Piwi domain-containing protein (F20D12.1a), Caenorhabditis elegans

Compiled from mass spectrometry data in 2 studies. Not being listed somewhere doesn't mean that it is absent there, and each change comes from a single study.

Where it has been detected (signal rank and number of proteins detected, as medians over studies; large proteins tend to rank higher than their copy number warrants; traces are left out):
* whole body [#1000 of 5800 (2 studies, 780 to 1300)]
* L4 larva [#1600 of 6000 (1 study)]

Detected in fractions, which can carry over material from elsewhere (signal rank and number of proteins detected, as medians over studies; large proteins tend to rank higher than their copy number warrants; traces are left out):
* L4 larva, mitochondria [#720 of 5900 (1 study)]